# Homo sapiens ARMCX3 Armadillo repeat-containing X-linked protein 3 (entries 1 to 235 of 707)

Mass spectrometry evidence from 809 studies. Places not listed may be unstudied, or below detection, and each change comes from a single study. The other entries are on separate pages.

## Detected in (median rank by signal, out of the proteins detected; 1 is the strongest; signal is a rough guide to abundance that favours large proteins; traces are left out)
- hepatic stellate cells — #610 of 6400 (1 study)
- K029A cells — #630 of 6600 (1 study)
- lymph node — #410 of 2000 (1 study)
- NCI-H660 cells — #1000 of 9500 (1 study)
- glioma stem cells — #1100 of 7000 (3 studies, 1000 to 3700)
- iPSC-derived dopaminergic neurons — #1300 of 8800 (1 study)
- MNT-1 cells — #1100 of 5800 (2 studies, 1000 to 1200)
- VL-17A cells — #1100 of 6100 (1 study)
- pancreatic stroma — #1100 of 5300 (1 study)
- HFFF-TERT fibroblasts (Homo sapiens with Human betaherpesvirus 5) — #1200 of 7000 (2 studies, 680 to 1800)
- cardiac fibroblasts — #970 of 3900 (1 study)
- fibroblasts (Homo sapiens with Human betaherpesvirus 5) — #1300 of 6900 (1 study)
- proximal tubular epithelial cells — #1300 of 6400 (1 study)
- ovarian clear cell carcinoma cells — #1300 of 6100 (1 study)
- valve interstitial cells — #1500 of 7600 (1 study)
- glioblastoma stem cells — #920 of 2900 (2 studies, 730 to 1100)
- fibroblasts (Homo sapiens with Murine respirovirus) — #1500 of 7300 (1 study)
- differentiated neural progenitor cells — #1300 of 5900 (1 study)
- OMM2.3 cells — #1000 of 3300 (1 study)
- IMR-90 cells — #1500 of 7500 (1 study)
- exocrine pancreas parenchyma — #1400 of 5900 (1 study)
- OE19 cells — #1100 of 3200 (1 study)
- blood platelets — #1100 of 3200 (3 studies, 1000 to 1200)
- mesenchymal stem cells — #1300 of 4800 (4 studies, 1100 to 3300)
- iPSC-derived endothelial cells — #1600 of 6700 (1 study)
- hippocampal graft (Homo sapiens with Mus musculus) — #1700 of 7600 (1 study)
- cultured cancer cells — #1800 of 8300 (1 study)
- liver sinusoidal endothelial cells — #1600 of 6800 (1 study)
- HFFF2 cells (Homo sapiens with Human betaherpesvirus 5) — #1600 of 6800 (1 study)
- HepaRG cells — #970 of 2400 (1 study)
- mesangial cells — #1600 of 6800 (1 study)
- NCI-H1975 cells — #1800 of 7900 (1 study)
- LM3 cells — #1500 of 5300 (1 study)
- bile duct — #1400 of 4600 (1 study)
- SNU-423 cells — #1600 of 6600 (1 study)
- adipose-derived stem cells — #1200 of 3100 (1 study)
- neural stem cells — #1900 of 8400 (2 studies, 1900 to 2000)
- neural progenitor cells — #1800 of 7300 (3 studies, 1700 to 2600)
- fibroblasts (Homo sapiens with human cytomegalovirus) — #1700 of 6600 (1 study)
- EA.hy926 cells — #1900 of 7900 (2 studies, 1800 to 2000)
- HFF-1 cells (Homo sapiens with Human betaherpesvirus 5) — #1500 of 5100 (1 study)
- soleus muscle — #1500 of 4700 (2 studies, 910 to 2000)
- osteoblasts — #1800 of 7100 (1 study)
- neurons — #1600 of 5800 (1 study)
- U-87 MG cells — #1600 of 5200 (4 studies, 1200 to 2800)
- CD4+ T cells — #1900 of 7700 (2 studies, 890 to 3000)
- HFFF-TERT fibroblasts — #1800 of 6900 (2 studies)
- LNCaP cells — #1700 of 6000 (7 studies, 1000 to 2700)
- HFFF-TERT fibroblasts (Homo sapiens with Vaccinia virus) — #1800 of 6900 (2 studies, 1800 to 1900)
- diffuse intrinsic pontine glioma cells — #1100 of 2600 (1 study)
- iPSC-derived neurons — #1800 of 6900 (5 studies, 1500 to 2700)
- LS174T cells — #1700 of 6000 (1 study)
- telencephalic organoids — #1700 of 5900 (1 study)
- dermal microvascular endothelial cells — #1800 of 6700 (2 studies, 1300 to 2400)
- pancreatic islets — #1700 of 5800 (2 studies, 1300 to 2100)
- THP-1 macrophages (Homo sapiens with Vaccinia virus) — #1900 of 7200 (1 study)
- colorectal cancer organoids — #1800 of 6300 (2 studies, 1100 to 2500)
- PSN1 cells — #2100 of 8900 (1 study)
- patient-derived tumoroids — #1900 of 6600 (1 study)
- dermal fibroblasts — #1700 of 5300 (10 studies, middle half 1400 to 1800)
- TIG-3 cells — #1900 of 6700 (1 study)
- MO3.13 cells — #1300 of 3200 (1 study)
- Hep3B2.1-7 cells — #1900 of 6600 (1 study)
- pancreatic stellate cells — #1500 of 4200 (1 study)
- double-positive cells — #1800 of 5800 (1 study)
- medulloblastoma tumor — #2100 of 8300 (1 study)
- iPSC-derived astrocytes — #2000 of 6800 (4 studies, 1300 to 4300)
- Caco-2 cells — #1900 of 6000 (4 studies, 180 to 2700)
- 293T cells — #2100 of 7600 (1 study)
- A673 cells — #1900 of 5900 (2 studies, 1700 to 2000)
- lung microvascular endothelial cells — #1600 of 4600 (1 study)
- iPSC-derived podocytes — #1400 of 3400 (1 study)
- HFFF2 cells — #2000 of 6700 (1 study)
- bone marrow mesenchymal stromal cells — #1700 of 4800 (2 studies, 1600 to 1800)
- olfactory neuroepithelial cells — #1300 of 2900 (1 study)
- MCF7 and T47D cells — #2100 of 7400 (1 study)
- NB1 cells — #2300 of 8300 (2 studies, 2200 to 2300)
- 293T cells (Homo sapiens with Severe acute respiratory syndrome coronavirus 2) — #2200 of 7600 (1 study)
- induced neurons — #1900 of 5900 (5 studies, 1200 to 2500)
- Patu-T cells — #1300 of 2800 (1 study)
- granulosa cells — #1700 of 4600 (3 studies, 1600 to 2100)
- BE(2)-C cells — #2200 of 7400 (1 study)
- BT-549 cells — #2200 of 7200 (2 studies, 2100 to 2300)
- dermal lymphatic endothelial cells — #1700 of 4600 (1 study)
- tumor — #2000 of 6200 (1 study)
- myospheres — #1300 of 2500 (1 study)
- HFFF-TERT fibroblasts (Homo sapiens with human cytomegalovirus) — #2000 of 5800 (1 study)
- dentate gyrus — #1800 of 4900 (1 study)
- pancreatic cancer cells — #2000 of 6300 (3 studies, 1300 to 3900)
- pancreas — #1700 of 4500 (5 studies, 660 to 3100)
- mammary xenograft tumor (Homo sapiens with Mus musculus) — #2300 of 8100 (1 study)
- fibroblasts — #2100 of 6800 (5 studies, 1500 to 2400)
- meibomian gland carcinoma cells — #1600 of 3800 (1 study)
- Huh7 cells (Homo sapiens with SARS coronavirus) — #2100 of 6500 (1 study)
- MEL202 R625G-DEG cells — #2300 of 7900 (1 study)
- MDA-MB-231-LM2 cells — #2000 of 5600 (1 study)
- breast tumor — #1800 of 4700 (4 studies, 1300 to 2600)
- kidney endothelial cells — #2400 of 8500 (1 study)
- lentoid bodies — #2500 of 8700 (1 study)
- AC16 cells — #2100 of 6500 (2 studies, 2000 to 2300)
- thyroid — #1200 of 1900 (2 studies, 1000 to 1300)
- pericytes — #2100 of 6500 (1 study)
- hepatocytes — #1800 of 4800 (4 studies, 1300 to 2700)
- iPSC-derived astrocytes (Homo sapiens with JC polyomavirus) — #2300 of 7600 (1 study)
- bone marrow stromal stem cells — #1600 of 3700 (1 study)
- H441 cells — #2400 of 7700 (2 studies, 2000 to 2700)
- skeletal muscle myotubes — #1600 of 3400 (2 studies, 1400 to 1700)
- A-498 cells — #2300 of 7400 (1 study)
- cerebral organoids — #2200 of 6800 (5 studies, 1800 to 2600)
- TEX cells — #2200 of 6800 (1 study)
- SaOS-2 cells — #2000 of 5400 (2 studies, 1700 to 2300)
- TT cells — #2400 of 8100 (1 study)
- skin fibroblasts — #1700 of 4100 (9 studies, middle half 1200 to 2000)
- temporal cortex — #1900 of 4800 (2 studies, 1800 to 2000)
- WM239A cells — #2300 of 7200 (1 study)
- MKN45 cells — #1400 of 2400 (1 study)
- umbilical vein endothelial cells — #2100 of 5900 (3 studies, 1700 to 3400)
- platelets — #1600 of 3500 (5 studies, 1100 to 1800)
- pancreatic duct-like organoids — #2000 of 5200 (2 studies, 1600 to 2300)
- skin-derived mast cells — #1800 of 4100 (1 study)
- foreskin fibroblasts — #1500 of 3000 (3 studies, 1200 to 2500)
- glioblastoma cells — #2200 of 6400 (5 studies, 1200 to 2400)
- induced hepatocytes — #2100 of 5900 (1 study)
- synovial membrane — #2300 of 7000 (1 study)
- GSC456 glioblastoma stem cells — #2300 of 7000 (1 study)
- cardiac endothelial cells — #2600 of 8400 (1 study)
- gingival fibroblasts (Homo sapiens with Human alphaherpesvirus 1) — #2000 of 5200 (1 study)
- LGG275 astrocytoma cells — #2000 of 5300 (1 study)
- astrocytes — #1900 of 4800 (2 studies, 1900 to 2000)
- iPSC-derived midbrain dopaminergic neurons — #2300 of 6800 (2 studies)
- Ishikawa cells — #2300 of 6800 (1 study)
- neural stem cell spheroids — #1500 of 2600 (1 study)
- placenta barrier model — #2400 of 7000 (1 study)
- blood outgrowth endothelial cells — #2600 of 8300 (1 study)
- iPSC-derived neuronal cells — #2500 of 7600 (1 study)
- N/TERT-1 keratinocytes — #2400 of 6900 (1 study)
- Ewing sarcoma xenograft tumors (Homo sapiens with Mus musculus) — #2100 of 5600 (1 study)
- bladder cancer cell lines — #2000 of 4900 (1 study)
- liver endothelial cells — #2600 of 8400 (1 study)
- iPSC-derived cardiac cells — #2400 of 6800 (1 study)
- RKO cells — #2400 of 7000 (5 studies, 1600 to 3000)
- T24 cells — #2600 of 7700 (2 studies, 2200 to 2900)
- RD cells — #2600 of 7700 (2 studies, 2300 to 2800)
- occipital artery — #1900 of 4200 (1 study)
- paraganglioma — #1700 of 3500 (1 study)
- WI-38 cells — #1500 of 2500 (1 study)
- KYSE-270 cells — #2700 of 8300 (1 study)
- lung endothelial cells — #2700 of 8500 (1 study)
- NCI-H929 cells — #2700 of 8500 (1 study)
- endothelial colony forming cells — #2700 of 8300 (1 study)
- PC-3 cells — #2300 of 5800 (8 studies, middle half 2000 to 2600)
- cancer-associated fibroblasts — #2400 of 6700 (2 studies, 2200 to 2600)
- MM.1S cells — #2300 of 5900 (7 studies, 1300 to 4200)
- HUVEC — #2400 of 6500 (5 studies, 1000 to 2700)
- articular chondrocytes — #2500 of 7200 (1 study)
- myotubes — #1800 of 3700 (2 studies, 710 to 2900)
- T47D cells — #2300 of 5700 (4 studies, 1700 to 3300)
- SW480 cells — #2600 of 7400 (6 studies, 2100 to 4000)
- MRC-5 cells (Homo sapiens with Simian adenovirus Y25 with Severe acute respiratory syndrome coronavirus 2) — #2300 of 5900 (1 study)
- intrahepatic cholangiocarcinoma cell lines — #1600 of 2700 (1 study)
- astrocytes (Homo sapiens with Severe acute respiratory syndrome coronavirus 2) — #2300 of 5600 (1 study)
- LPS141 cells — #2500 of 6600 (1 study)
- HCCLM3 cells — #2300 of 5800 (1 study)
- astrocytes (Homo sapiens with Human immunodeficiency virus 1 with Severe acute respiratory syndrome coronavirus 2) — #2300 of 5600 (1 study)
- cortical organoids — #2200 of 5500 (2 studies, 1400 to 3100)
- U2OS cells — #2400 of 6400 (15 studies, middle half 2200 to 2900)
- Tig120 fibroblasts — #1800 of 3500 (1 study)
- Huh7 cells (Homo sapiens with Severe acute respiratory syndrome coronavirus 2) — #2300 of 5900 (2 studies, 2300 to 2400)
- brain endothelial cells — #2800 of 8500 (1 study)
- iPSC-derived cardiomyocytes — #2400 of 6200 (5 studies, 2000 to 3900)
- pancreatic neuroendocrine neoplasm — #2600 of 7000 (1 study)
- SK-MEL-28 cells — #3200 of 11000 (1 study)
- medulloblastoma — #2700 of 7700 (2 studies, 2100 to 3300)
- HFF-1 cells (Homo sapiens with Monkeypox virus) — #1700 of 3000 (1 study)
- OPM-2 cells — #2800 of 8100 (1 study)
- pheochromocytoma cells — #1900 of 3600 (1 study)
- liver metastasis — #2600 of 7000 (1 study)
- RH36 cells — #2000 of 4300 (1 study)
- exocrine pancreas — #2400 of 5800 (2 studies, 1900 to 2900)
- HCT-15 cells — #2300 of 5400 (1 study)
- D283 Med cells — #3100 of 9600 (1 study)
- 92-1 cells — #1700 of 2900 (1 study)
- iPSC-derived neural cells — #2900 of 8300 (1 study)
- iPSC-derived myoblasts — #2400 of 5700 (1 study)
- UPMD2 cells — #1800 of 3200 (1 study)
- lung — #3000 of 8800 (3 studies, 2700 to 5300)
- SK-MEL-147 cells — #2800 of 8000 (1 study)
- HFF-1 cells — #2200 of 4700 (4 studies, 1700 to 2400)
- NCI-H292 cells — #2400 of 6000 (1 study)
- HT-1080 cells — #2900 of 8200 (3 studies, 2600 to 4100)
- esophagus — #2200 of 4600 (2 studies, 1200 to 3100)
- CaOV3 cells — #2300 of 5000 (1 study)
- kidney tubular epithelial cells — #3100 of 9200 (1 study)
- jejunal enterocytes — #2500 of 6200 (1 study)
- prostate tumor orthograft (Homo sapiens with Mus musculus) — #1700 of 3000 (1 study)
- Flp-In T-REx 293 cells — #2900 of 8300 (1 study)
- DKFZ-BT66 cells — #2400 of 5700 (1 study)
- bone marrow plasma cells — #2300 of 4900 (2 studies, 1800 to 2700)
- MRC-5 cells — #2200 of 4700 (2 studies, 2000 to 2500)
- pericytes (Homo sapiens with Human immunodeficiency virus 1 with Severe acute respiratory syndrome coronavirus 2) — #2600 of 6500 (1 study)
- SF188 cells — #1700 of 2800 (1 study)
- LX-2 cells — #2800 of 7300 (2 studies, 2700 to 2900)
- SCC-25 cells — #1900 of 3300 (1 study)
- pericytes (Homo sapiens with Severe acute respiratory syndrome coronavirus 2) — #2600 of 6500 (1 study)
- cervical squamous cell carcinoma cells — #2600 of 6300 (1 study)
- HSC-6 cells — #1900 of 3200 (1 study)
- coronary artery smooth muscle cells — #2000 of 3600 (2 studies, 1600 to 2300)
- synovial fibroblasts — #2500 of 6000 (1 study)
- OVCAR-3 cells — #3100 of 8700 (2 studies, 3000 to 3100)
- HAP1 cells — #2800 of 7100 (9 studies, middle half 2600 to 2900)
- Huh7 cells — #2800 of 7300 (10 studies, middle half 1800 to 3300)
- NUGC-4 cells — #1600 of 2300 (1 study)
- colorectal tumor — #2600 of 6100 (3 studies, 2300 to 4400)
- aortic smooth muscle cells — #2400 of 5300 (1 study)
- QBI-293 cells — #2800 of 7000 (1 study)
- blood — #2000 of 3400 (1 study)
- 1BR3-hTERT cells — #2900 of 7400 (1 study)
- colorectal adenoma — #2700 of 6300 (2 studies, 2300 to 3000)
- stem cell-derived cerebral organoids — #2500 of 5600 (1 study)
- amniotic fluid cells — #1700 of 2700 (1 study)
- aortic endothelial cells — #2600 of 6100 (2 studies, 2300 to 3000)
- pancreatic β-like cell spheroids — #1600 of 2400 (1 study)
- cholangiocytes — #2900 of 7500 (1 study)
- liver — #2400 of 5200 (10 studies, middle half 2000 to 2900)
- HT-29 cells — #3100 of 8300 (4 studies, 2500 to 4400)
- brain — #2400 of 5100 (3 studies, 1900 to 2900)
- bone marrow mesenchymal stem cells — #2500 of 5500 (2 studies, 2100 to 2900)
- MDA-MB-415 cells — #2200 of 4000 (1 study)
- JeKo-1 cells — #2500 of 5500 (1 study)
- KGN cells — #2300 of 4600 (2 studies, 2000 to 2600)
- MDA-MB-231 cells — #2700 of 6200 (17 studies, middle half 2500 to 3300)
- GAMG cells — #2900 of 7000 (2 studies, 2400 to 3300)
- anterior lens capsule — #2500 of 5500 (1 study)
- substantia nigra — #2400 of 5000 (2 studies, 2100 to 2800)
- iPSC-derived retinal pigment epithelium — #3000 of 7600 (1 study)